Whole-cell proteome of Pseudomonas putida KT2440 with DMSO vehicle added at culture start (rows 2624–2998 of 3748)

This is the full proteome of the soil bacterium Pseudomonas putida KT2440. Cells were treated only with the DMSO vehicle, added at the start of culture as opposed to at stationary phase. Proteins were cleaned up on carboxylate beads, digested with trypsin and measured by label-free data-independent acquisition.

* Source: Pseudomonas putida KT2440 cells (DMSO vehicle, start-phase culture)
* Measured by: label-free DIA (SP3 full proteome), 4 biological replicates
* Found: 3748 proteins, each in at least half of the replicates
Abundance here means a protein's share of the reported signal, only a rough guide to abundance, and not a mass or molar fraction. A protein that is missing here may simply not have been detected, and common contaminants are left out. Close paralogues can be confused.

| rank | symbol | protein | amount (ppm) |
| --- | --- | --- | --- |
| 2624 | PP_2211 | Transcriptional regulator, AraC family | 31 |
| 2625 | PP_2881 | Oxidoreductase, short chain dehydrogenase/reductase family | 31 |
| 2626 | PP_0306 | Uncharacterized protein | 31 |
| 2627 | PP_4948 | Acyl-CoA dehydrogenase family protein | 31 |
| 2628 | PP_0628 | DUF1780 domain-containing protein | 30 |
| 2629 | murI | Glutamate racemase | 30 |
| 2630 | PP_1699 | 2-pyrone-4,6-dicarboxylic acid hydrolase | 30 |
| 2631 | PP_5529 | Epimerase | 30 |
| 2632 | tauA | Taurine ABC transporter periplasmic binding subunit | 30 |
| 2633 | earP | Protein-arginine rhamnosyltransferase | 30 |
| 2634 | PP_4589 | D-isomer specific 2-hydroxyacid dehydrogenase family protein | 30 |
| 2635 | PP_0429 | Oxidoreductase, short chain dehydrogenase/reductase family | 30 |
| 2636 | PP_3544 | Transcriptional regulator, GntR family | 30 |
| 2637 | PP_4102 | MarR family transcriptional regulator | 30 |
| 2638 | PP_0149 | DUF4105 domain-containing protein | 30 |
| 2639 | PP_4686 | Lipoprotein | 30 |
| 2640 | PP_5358 | DUF3301 domain-containing protein | 30 |
| 2641 | pvdE | Pyoverdine ABC export system, fused ATPase and permease components | 30 |
| 2642 | asnB | Asparagine synthetase | 30 |
| 2643 | PP_1794 | DUF4214 domain-containing protein | 30 |
| 2644 | PP_1852 | Enoyl-[acyl-carrier-protein] reductase (NADPH, B-specific) | 30 |
| 2645 | PP_3810 | Ribosomal protein S3AE | 30 |
| 2646 | PP_4839 | Iron-regulated membrane protein | 30 |
| 2647 | PP_3789 | Efflux transporter | 30 |
| 2648 | PP_0906 | Multidrug efflux RND transporter | 30 |
| 2649 | PP_5330 | Major facilitator family transporter | 29 |
| 2650 | PP_4171 | TonB-dependent receptor | 29 |
| 2651 | yrfG | Purine nucleotidase | 29 |
| 2652 | PP_3599 | 5-dehydro-4-deoxyglucarate dehydratase | 29 |
| 2653 | mexF | Efflux pump membrane transporter | 29 |
| 2654 | PP_3610 | DNA alkylation repair protein | 29 |
| 2655 | PP_4331 | Chemotaxis protein | 29 |
| 2656 | PP_0800 | Fe-S oxidoreductase | 29 |
| 2657 | yedA | Amino acid exporter for phenylalanine, threonine | 29 |
| 2658 | PP_3088 | ImpA N-terminal domain-containing protein | 29 |
| 2659 | pssA | CDP-diacylglycerol--serine O-phosphatidyltransferase | 29 |
| 2660 | nhaP | NhaP-type Na+/H+ and K+/H+ antiporters | 29 |
| 2661 | glcC | Transcriptional dual regulator GlcC-Glycolate | 29 |
| 2662 | PP_3572 | DUF1028 domain-containing protein | 29 |
| 2663 | PP_3750 | Transcriptional regulator, GntR family | 29 |
| 2664 | dkgB | 2,5-diketo-D-gluconate reductase | 29 |
| 2665 | PP_2790 | Sigma-54 dependent sensory box protein | 29 |
| 2666 | PP_2387 | SGNH/GDSL hydrolase family protein | 29 |
| 2667 | PP_4459 | Transposase | 29 |
| 2668 | PP_5157 | Solute-binding protein family 3/N-terminal domain-containing protein | 29 |
| 2669 | PP_2675 | Cytochrome c-type protein | 29 |
| 2670 | PP_2577 | Paraquat-inducible protein B (PqiB like) | 29 |
| 2671 | ureF | Urease accessory protein UreF | 29 |
| 2672 | PP_2538 | Uncharacterized protein | 29 |
| 2673 | plsX | Phosphate acyltransferase | 29 |
| 2674 | uppP | Undecaprenyl-diphosphatase | 28 |
| 2675 | modA | Molybdate-binding periplasmic protein | 28 |
| 2676 | PP_4349 | Large polyvalent protein-associated domain-containing protein | 28 |
| 2677 | PP_4955 | Solute-binding protein family 3/N-terminal domain-containing protein | 28 |
| 2678 | PP_1515 | Transcriptional regulator, tetR family | 28 |
| 2679 | PP_1923 | DUF4393 domain-containing protein | 28 |
| 2680 | cobN | Aerobic cobaltochelatase subunit CobN | 28 |
| 2681 | PP_2875 | Uncharacterized protein | 28 |
| 2682 | PP_5188 | Transcriptional regulator (AsnC/Lrp family) | 28 |
| 2683 | PP_5051 | Uncharacterized protein | 28 |
| 2684 | PP_0023 | Uncharacterized protein | 28 |
| 2685 | PP_3325 | Outer membrane ferric siderophore receptor | 28 |
| 2686 | PP_4234 | Aldehyde oxidase and xanthine dehydrogenase | 28 |
| 2687 | PP_3989 | DNA (cytosine-5-)-methyltransferase | 28 |
| 2688 | PP_3005 | Regulator of SigK | 28 |
| 2689 | actP-II | Acetate permease | 28 |
| 2690 | PP_4149 | Inner membrane ABC transporter permease protein | 28 |
| 2691 | PP_1712 | Uncharacterized protein | 28 |
| 2692 | bdhA | 2,3-butanediol dehydrogenase | 28 |
| 2693 | PP_3190 | Ornithine cyclodeaminase/mu-crystallin family protein | 28 |
| 2694 | PP_1356 | Methylated-DNA-[protein]-cysteine S-methyltransferase DNA binding domain-containing protein | 28 |
| 2695 | tnpT-I | Cointegrate resolution protein T Tn4652 | 28 |
| 2696 | pabC | aminodeoxychorismate lyase | 28 |
| 2697 | PP_2792 | DUF6285 domain-containing protein | 28 |
| 2698 | mrdB | Peptidoglycan glycosyltransferase MrdB | 28 |
| 2699 | PP_2053 | DUF3144 domain-containing protein | 28 |
| 2700 | PP_1828 | N-acetyltransferase | 28 |
| 2701 | PP_1136 | Delta-60 repeat domain-containing protein | 28 |
| 2702 | PP_0179 | Efflux transporter | 28 |
| 2703 | calA | Coniferyl alcohol dehydrogenase | 28 |
| 2704 | PP_5276 | Phospholipase D family protein | 28 |
| 2705 | acs | Butyrate--CoA ligase | 28 |
| 2706 | PP_2743 | Acetyltransferase, GNAT family | 27 |
| 2707 | PP_2722 | Hemerythrin-like domain-containing protein | 27 |
| 2708 | PP_3707 | DUF6602 domain-containing protein | 27 |
| 2709 | pilA | Pilin | 27 |
| 2710 | PP_3968 | histidine kinase | 27 |
| 2711 | PP_0509 | Uncharacterized protein | 27 |
| 2712 | PP_4555 | YCII-related domain-containing protein | 27 |
| 2713 | PP_1447 | DUF2132 domain-containing protein | 27 |
| 2714 | PP_2326 | Universal stress protein | 27 |
| 2715 | PP_4505 | histidine kinase | 27 |
| 2716 | PP_3567 | Transcriptional regulator, LysR family | 27 |
| 2717 | PP_5742 | Uncharacterized protein | 27 |
| 2718 | PP_0903 | Methyltransferase domain-containing protein | 27 |
| 2719 | ohrR | Organic hydroperoxide resistance transcriptional regulator | 27 |
| 2720 | metI | Methionine ABC transporter, permease protein | 27 |
| 2721 | ampG | Muropeptide permease AmpG | 27 |
| 2722 | PP_0337 | Sensory box protein | 27 |
| 2723 | cobH | Precorrin-8X methylmutase | 27 |
| 2724 | paaJ | 3-oxoadipyl-CoA thiolase | 27 |
| 2725 | gudD | glucarate dehydratase | 27 |
| 2726 | PP_5059 | Divergent polysaccharide deacetylase family protein | 26 |
| 2727 | PP_1275 | Multidrug transporter | 26 |
| 2728 | PP_3646 | Aldehyde dehydrogenase family protein | 26 |
| 2729 | slyX | Protein SlyX homolog | 26 |
| 2730 | PP_2119 | ABC efflux transporter, permease/ATP-binding protein | 26 |
| 2731 | PP_2833 | Transcriptional regulator, LysR family | 26 |
| 2732 | PP_2531 | 5-nucleotidase | 26 |
| 2733 | clsB | Cardiolipin synthase B | 26 |
| 2734 | PP_5362 | Glutamine synthetase | 26 |
| 2735 | PP_4068 | Transcriptional regulator, Cro/CI family | 26 |
| 2736 | PP_5253 | Arylesterase | 26 |
| 2737 | PP_1543 | Phage protein | 26 |
| 2738 | algF | Alginate biosynthesis protein AlgF | 26 |
| 2739 | PP_2039 | Acyl-CoA dehydrogenase | 26 |
| 2740 | PP_4643 | Xanthine/uracil permease family protein | 26 |
| 2741 | PP_5086 | Nuclease (SNase domain protein) | 26 |
| 2742 | PP_4793 | Uncharacterized protein | 26 |
| 2743 | yjiR | Regulator | 26 |
| 2744 | ooxB | Opine oxidase subunit B | 26 |
| 2745 | PP_2486 | NADH-dependent flavin oxidoreductase, Oye family | 26 |
| 2746 | yrdA | Gamma carbonic anhydrase family protein | 26 |
| 2747 | PP_4970 | Cytochrome c | 26 |
| 2748 | PP_2173 | Transcriptional regulator, AraC family | 26 |
| 2749 | PP_2589 | Aldehyde dehydrogenase family protein | 26 |
| 2750 | PP_4218 | Lipase/esterase family protein | 26 |
| 2751 | pchP | Phosphoethanolamine/phosphocholine phosphatase | 26 |
| 2752 | PP_2987 | HTH hxlR-type domain-containing protein | 26 |
| 2753 | coaE | Dephospho-CoA kinase | 26 |
| 2754 | PP_1907 | Hydrolase, haloacid dehalogenase-like family | 26 |
| 2755 | PP_4172 | ABC transporter substrate-binding protein | 26 |
| 2756 | hbdH | 3-hydroxybutyrate dehydrogenase | 26 |
| 2757 | PP_5484 | DUF4238 domain-containing protein | 25 |
| 2758 | PP_1038 | NGG1p interacting factor NIF3 | 25 |
| 2759 | PP_2264 | Sugar ABC transporter, periplasmic sugar-binding protein | 25 |
| 2760 | PP_5455 | Peptidase M15A C-terminal domain-containing protein | 25 |
| 2761 | PP_0256 | Oxidoreductase | 25 |
| 2762 | PP_1875 | histidine kinase | 25 |
| 2763 | PP_1984 | Transcriptional regulator, LysR family | 25 |
| 2764 | PP_1189 | TsaA-like domain-containing protein | 25 |
| 2765 | PP_1854 | Transcription elongation factor GreA/GreB C-terminal domain-containing protein | 25 |
| 2766 | PP_2031 | DUF58 domain-containing protein | 25 |
| 2767 | cycA | D-alanine, beta-alanine, D-serine, glycine permease | 25 |
| 2768 | fruA | Fructose PTS permease-IIBC component | 25 |
| 2769 | PP_4681 | YqcC-like domain-containing protein | 25 |
| 2770 | xre | Antitoxin Xre | 25 |
| 2771 | PP_2588 | Aminotransferase, class III | 25 |
| 2772 | PP_3518 | DUF3300 domain-containing protein | 25 |
| 2773 | PP_0551 | MORN domain protein | 25 |
| 2774 | PP_4962 | Lipoprotein | 25 |
| 2775 | PP_4183 | DUF599 family protein | 25 |
| 2776 | PP_3762 | Response regulator | 25 |
| 2777 | paaA | Ring 1,2-phenylacetyl-CoA epoxidase alpha subunit | 25 |
| 2778 | clsA | Cardiolipin synthase A | 25 |
| 2779 | PP_5140 | Transcriptional regulator, MerR family | 25 |
| 2780 | PP_3340 | TonB-dependent receptor | 25 |
| 2781 | PP_0255 | Glycine zipper domain-containing protein | 25 |
| 2782 | PP_1864 | DUF1127 domain-containing protein | 25 |
| 2783 | ispE | 4-diphosphocytidyl-2-C-methyl-D-erythritol kinase | 25 |
| 2784 | catR | HTH-type transcriptional regulator | 25 |
| 2785 | pyk | Pyruvate kinase | 25 |
| 2786 | PP_3505 | VWFA domain-containing protein | 24 |
| 2787 | PP_4548 | Oxidoreductase | 24 |
| 2788 | PP_2200 | Damage-inducible protein DinB | 24 |
| 2789 | prmC | Release factor glutamine methyltransferase | 24 |
| 2790 | PP_5603 | FAD dependent oxidoreductase | 24 |
| 2791 | PP_1290 | Polysaccharide deacetylase family protein | 24 |
| 2792 | PP_1642 | DNA-3-methyladenine glycosylase I | 24 |
| 2793 | mdtB | Multidrug efflux transport system-membrane subunit | 24 |
| 2794 | PP_2183 | NADH-quinone oxidoreductase subunit E | 24 |
| 2795 | PP_2316 | ABC transporter, permease protein | 24 |
| 2796 | nicS | HTH-type transcriptional repressor NicS | 24 |
| 2797 | PP_1934 | Uncharacterized protein | 24 |
| 2798 | PP_0994 | RNA polymerase sigma factor | 24 |
| 2799 | PP_0279 | Methyltransferase domain-containing protein | 24 |
| 2800 | rffE | UDP-N-acetylglucosamine-2-epimerase | 24 |
| 2801 | ccmC | Heme exporter protein C | 24 |
| 2802 | pqqF | Coenzyme PQQ synthesis protein F | 24 |
| 2803 | PP_4246 | Periplasmic binding protein | 24 |
| 2804 | PP_2922 | Urea amidolyase-related protein | 24 |
| 2805 | PP_4146 | Peptide ABC transporter, periplamic peptide-binding protein | 24 |
| 2806 | PP_3153 | Carboxypeptidase regulatory-like domain-containing protein | 24 |
| 2807 | PP_4133 | Transcriptional regulator-related protein | 24 |
| 2808 | mltD | Membrane-bound lytic murein transglycosylase D | 24 |
| 2809 | PP_3551 | DNA-binding response regulator, LuxR family | 24 |
| 2810 | PP_5355 | Sodium/proton antiporter | 24 |
| 2811 | PP_2350 | LysR family transcriptional regulator | 24 |
| 2812 | PP_0218 | Sensory box protein | 24 |
| 2813 | PP_3694 | Restriction endonuclease type IV Mrr domain-containing protein | 24 |
| 2814 | panE | 2-dehydropantoate 2-reductase | 24 |
| 2815 | PP_1798 | Outer membrane efflux protein | 24 |
| 2816 | mcpH | Methyl-accepting chemotaxis protein McpH | 24 |
| 2817 | PP_3007 | DUF3455 domain-containing protein | 24 |
| 2818 | PP_5489 | Uncharacterized protein | 24 |
| 2819 | PP_0134 | BON domain-containing protein | 24 |
| 2820 | PP_4751 | Amino acid ABC transporter, ATP-binding protein | 24 |
| 2821 | PP_0175 | Transcriptional regulator | 23 |
| 2822 | PP_1928 | protein-tyrosine-phosphatase | 23 |
| 2823 | PP_3249 | Oxidoreductase | 23 |
| 2824 | PP_3743 | DUF2388 domain-containing protein | 23 |
| 2825 | fliK | Flagellar hook-length control protein FliK | 23 |
| 2826 | PP_3681 | DNA 3'-5' helicase | 23 |
| 2827 | PP_0696 | Energy transducer TonB | 23 |
| 2828 | PP_4229 | DUF1851 domain-containing protein | 23 |
| 2829 | PP_5166 | Sigma-54 dependent transcriptional regulator | 23 |
| 2830 | acoA | Acetoin:2,6-dichlorophenolindophenol oxidoreductase subunit alpha | 23 |
| 2831 | PP_4913 | TIGR02281 family clan AA aspartic protease | 23 |
| 2832 | PP_3535 | Glutathione hydrolase proenzyme | 23 |
| 2833 | pcaQ | Transcriptional regulator PcaQ | 23 |
| 2834 | kguT | 2-ketogluconate transporter, putative | 23 |
| 2835 | PP_3330 | Outer membrane ferric siderophore receptor | 23 |
| 2836 | PP_2694 | Aldehyde dehydrogenase family protein | 23 |
| 2837 | mdtC | Multidrug efflux transport system-membrane subunit | 23 |
| 2838 | PP_1142 | DUF2288 domain-containing protein | 23 |
| 2839 | galR | HTH-type transcriptional regulator GalR | 23 |
| 2840 | PP_3131 | Ligase | 23 |
| 2841 | PP_3216 | Cysteine dioxygenase | 23 |
| 2842 | ybaO | LRP-like transcriptional regulator | 23 |
| 2843 | PP_0676 | Transcription elongation factor | 23 |
| 2844 | PP_1953 | Oxidoreductase, short chain dehydrogenase/reductase family | 23 |
| 2845 | PP_1489 | CheW domain protein | 23 |
| 2846 | PP_5159 | Fe2OG dioxygenase domain-containing protein | 23 |
| 2847 | tatC-II | Sec-independent protein translocase protein TatC | 23 |
| 2848 | yneJ | DNA-binding transcriptional regulator, LysR-type | 23 |
| 2849 | PP_2502 | Transcriptional regulator, LysR family | 23 |
| 2850 | PP_5714 | Uncharacterized protein | 23 |
| 2851 | PP_1150 | Membrane protein | 23 |
| 2852 | PP_1474 | TIGR02285 family protein | 23 |
| 2853 | ftsW | Probable peptidoglycan glycosyltransferase FtsW | 23 |
| 2854 | PP_3608 | Transcriptional regulator, LysR family | 23 |
| 2855 | udh | Uronate dehydrogenase | 23 |
| 2856 | PP_4821 | Putative Fis-like DNA-binding protein | 23 |
| 2857 | trhO | tRNA uridine(34) hydroxylase | 23 |
| 2858 | PP_4047 | DUF1911 domain-containing protein | 23 |
| 2859 | iciA | Chromosome initiation inhibitor | 23 |
| 2860 | PP_2652 | Hydratase/decarboxylase | 23 |
| 2861 | PP_3412 | DNA-binding response regulator, LuxR family | 23 |
| 2862 | PP_3545 | histidine kinase | 23 |
| 2863 | PP_4018 | Acetyltransferase, GNAT family | 23 |
| 2864 | PP_2232 | XRE family transcriptional regulator | 23 |
| 2865 | ycaC-II | Hydrolase | 23 |
| 2866 | PP_2887 | Catalase-related peroxidase | 23 |
| 2867 | PP_1759 | DSBA-like thioredoxin domain-containing protein | 22 |
| 2868 | PP_3177 | CdaR family transcriptional regulator | 22 |
| 2869 | PP_3367 | Serine aminopeptidase S33 domain-containing protein | 22 |
| 2870 | ttuD | Hydroxypyruvate reductase | 22 |
| 2871 | PP_1161 | Lipoprotein | 22 |
| 2872 | PP_2499 | Ribbon-helix-helix protein CopG domain-containing protein | 22 |
| 2873 | fliP | Flagellar biosynthetic protein FliP | 22 |
| 2874 | PP_4761 | Hydrolase, haloacid dehalogenase-like family | 22 |
| 2875 | gsiA | Glutathione ABC transporter ATP-binding subunit | 22 |
| 2876 | PP_4497 | Segregation and condensation protein B | 22 |
| 2877 | PP_3243 | Acetyltransferase, GNAT family | 22 |
| 2878 | PP_3212 | Rieske 2Fe-2S family protein | 22 |
| 2879 | ada | Fused O(6)-alkylguanine DNA alkyltransferase-transcriptional activator | 22 |
| 2880 | lgt | Phosphatidylglycerol--prolipoprotein diacylglyceryl transferase | 22 |
| 2881 | algX | Alginate biosynthesis protein AlgX | 22 |
| 2882 | PP_3209 | Isoxanthopterin deaminase | 22 |
| 2883 | PP_5161 | Lysophospholipase | 22 |
| 2884 | PP_3802 | Cation ABC transporter, ATP-binding protein | 22 |
| 2885 | yhaV | Toxin endoribonuclease of toxin antitoxin system SohB(PrlF)-YhaV | 22 |
| 2886 | PP_4688 | Heme/hemin ABC transporter, permease protein | 22 |
| 2887 | uraA | Uracil permease | 22 |
| 2888 | PP_1960 | Tyr recombinase domain-containing protein | 22 |
| 2889 | PP_1374 | Beta-ketoadipyl CoA thiolase | 22 |
| 2890 | PP_1497 | Transcriptional regulator, TetR family | 22 |
| 2891 | fliO | Flagellar protein | 21 |
| 2892 | PP_2340 | Fe-S protein | 21 |
| 2893 | PP_1884 | Uncharacterized protein | 21 |
| 2894 | PP_1466 | Long-chain acyl-CoA thioester hydrolase family protein | 21 |
| 2895 | phnW | 2-aminoethylphosphonate--pyruvate transaminase | 21 |
| 2896 | PP_1979 | Hydrolase | 21 |
| 2897 | holA | DNA polymerase III subunit delta | 21 |
| 2898 | cobI | Precorrin-2 C(20)-methyltransferase | 21 |
| 2899 | PP_4222 | SyrP protein | 21 |
| 2900 | PP_0995 | DUF1109 domain-containing protein | 21 |
| 2901 | betT-II | Choline/carnitine/betaine transporter | 21 |
| 2902 | PP_2951 | Transcriptional regulator, TetR family | 21 |
| 2903 | atpB | ATP synthase subunit a | 21 |
| 2904 | vdlD | Protein VdlD | 21 |
| 2905 | PP_3899 | Type II toxin-antitoxin system HicB family antitoxin | 21 |
| 2906 | nadD | Probable nicotinate-nucleotide adenylyltransferase | 21 |
| 2907 | PP_1847 | TonB-dependent ferric siderophore receptor | 21 |
| 2908 | yfgD | Arsenate reductase | 21 |
| 2909 | PP_3413 | histidine kinase | 21 |
| 2910 | xerC | Tyrosine recombinase XerC | 21 |
| 2911 | ahpF | Alkyl hydroperoxide reductase subunit F | 21 |
| 2912 | PP_2362 | Usher protein | 21 |
| 2913 | PP_1451 | L,D-transpeptidase catalytic domain-containing protein | 21 |
| 2914 | PP_0889 | Beta-lactamase-related domain-containing protein | 21 |
| 2915 | PP_2190 | Uncharacterized protein | 21 |
| 2916 | xerD | Tyrosine recombinase XerD | 21 |
| 2917 | PP_2091 | Serine/threonine-protein kinase | 21 |
| 2918 | PP_3510 | Fis family transcriptional regulator | 21 |
| 2919 | yigZ | Ribosome-binding factor | 21 |
| 2920 | holC | DNA polymerase III subunit chi | 21 |
| 2921 | PP_1885 | Uncharacterized protein | 21 |
| 2922 | PP_5435 | Type II toxin-antitoxin system HigB family toxin | 21 |
| 2923 | PP_4703 | ER-bound oxygenase mpaB/mpaB'/Rubber oxygenase catalytic domain-containing protein | 21 |
| 2924 | oprB-III | Carbohydrate-selective porin | 21 |
| 2925 | PP_4598 | Bestrophin | 21 |
| 2926 | PP_3358 | Hydroxycinnamoyl-CoA hydratase-lyase | 21 |
| 2927 | PP_3817 | Polyamine ABC transporter, ATP-binding protein | 21 |
| 2928 | PP_2444 | Transcriptional regulator, LysR family | 21 |
| 2929 | copS | Sensor protein | 21 |
| 2930 | PP_1841 | Cytochrome c family protein | 21 |
| 2931 | mltB | Membrane-bound lytic murein transglycosylase B | 21 |
| 2932 | PP_4247 | Exonuclease | 21 |
| 2933 | yhdF | Uncharacterized oxidoreductase YhdF | 21 |
| 2934 | PP_1160 | Asparaginase family protein | 21 |
| 2935 | fdoG | Formate dehydrogenase-O major subunit | 20 |
| 2936 | PP_2562 | Isochorismatase-like domain-containing protein | 20 |
| 2937 | PP_2041 | Transcriptional regulator, LysR family | 20 |
| 2938 | PP_3493 | Transcriptional regulator, LysR family | 20 |
| 2939 | purU-III | Formyltetrahydrofolate deformylase | 20 |
| 2940 | PP_4754 | Transcriptional regulator, TetR family | 20 |
| 2941 | PP_2736 | Amine oxidase domain-containing protein | 20 |
| 2942 | ruvC | Crossover junction endodeoxyribonuclease RuvC | 20 |
| 2943 | PP_1582 | Uncharacterized protein | 20 |
| 2944 | PP_4231 | Xanthine dehydrogenase accessory factor | 20 |
| 2945 | PP_1861 | Transcriptional regulator, LysR family | 20 |
| 2946 | PP_5042 | Fe-S-oxidoreductase | 20 |
| 2947 | PP_0251 | Phosphatidic acid phosphatase type 2/haloperoxidase domain-containing protein | 20 |
| 2948 | PP_5571 | Uncharacterized protein | 20 |
| 2949 | pcaY | Methyl-accepting chemotaxis protein PcaY | 20 |
| 2950 | PP_3362 | Transcriptional regulator, AsnC family | 20 |
| 2951 | coaX | Type III pantothenate kinase | 20 |
| 2952 | PP_1898 | MotA/TolQ/ExbB proton channel family protein | 20 |
| 2953 | PP_3709 | Uncharacterized protein | 20 |
| 2954 | PP_0143 | DUF2914 domain-containing protein | 20 |
| 2955 | PP_3425 | Efflux transporter RND family, MFP subunit | 20 |
| 2956 | paaC | Ring 1,2-phenylacetyl-CoA epoxidase beta subunit | 20 |
| 2957 | PP_3824 | Lipoprotein | 20 |
| 2958 | urtC | Urea ABC transporter, permease protein | 20 |
| 2959 | PP_2421 | Acetyltransferase, GNAT family | 20 |
| 2960 | PP_0138 | Nucleoside transporter/FeoB GTPase Gate domain-containing protein | 20 |
| 2961 | qseB | Two component system DNA-binding transcriptional activator QseB | 20 |
| 2962 | PP_1892 | Dehydrogenase | 20 |
| 2963 | PP_4224 | Sensor protein QseC | 20 |
| 2964 | PP_3699 | Uncharacterized protein | 20 |
| 2965 | PP_3501 | Transposase | 20 |
| 2966 | PP_3717 | Transcriptional regulator, LuxR family | 20 |
| 2967 | PP_2686 | Transglutaminase-like superfamily domain protein | 20 |
| 2968 | PP_5390 | DUF2933 domain-containing protein | 20 |
| 2969 | PP_3401 | Uncharacterized protein | 20 |
| 2970 | PP_0053 | Sulfide:quinone oxidoreductase | 20 |
| 2971 | oguA | Hydroxydechloroatrazine ethylaminohydrolase | 20 |
| 2972 | PP_4579 | Transcriptional regulator, LysR family | 20 |
| 2973 | PP_3639 | Alkylhydroperoxidase AhpD domain protein | 20 |
| 2974 | recF | DNA replication and repair protein RecF | 20 |
| 2975 | PP_2066 | Transcriptional regulator, GntR family | 20 |
| 2976 | PP_0892 | Phospholipase family protein | 20 |
| 2977 | PP_1344 | DUF721 domain-containing protein | 20 |
| 2978 | ycaC-III | Hydrolase | 20 |
| 2979 | PP_2815 | PucR family transcriptional regulator | 20 |
| 2980 | queG | Epoxyqueuosine reductase | 20 |
| 2981 | PP_4196 | Translation initiation factor 2 | 19 |
| 2982 | PP_3692 | RecF/RecN/SMC N-terminal domain-containing protein | 19 |
| 2983 | PP_3812 | Lipase | 19 |
| 2984 | PP_1957 | Oxidoreductase, Pdr/VanB family | 19 |
| 2985 | pxpA1 | 5-oxoprolinase subunit A 1 | 19 |
| 2986 | PP_1030 | Sugar ABC transporter ATPase | 19 |
| 2987 | phaG | (R)-3-hydroxydecanoyl-ACP:CoA transacylase | 19 |
| 2988 | PP_1411 | GGDEF domain protein | 19 |
| 2989 | PP_1195 | DUF5666 domain-containing protein | 19 |
| 2990 | atsA | Arylsulfatase | 19 |
| 2991 | PP_2868 | Transcriptional regulator, Cro/CI family | 19 |
| 2992 | PP_3452 | GGDEF domain protein | 19 |
| 2993 | polB | DNA polymerase | 19 |
| 2994 | folK | 2-amino-4-hydroxy-6-hydroxymethyldihydropteridine pyrophosphokinase | 19 |
| 2995 | PP_3704 | Uncharacterized protein | 19 |
| 2996 | PP_2015 | DUF1315 family protein | 19 |
| 2997 | yefM | Antitoxin | 19 |
| 2998 | yiaY | Fe-containing alcohol dehydrogenase | 19 |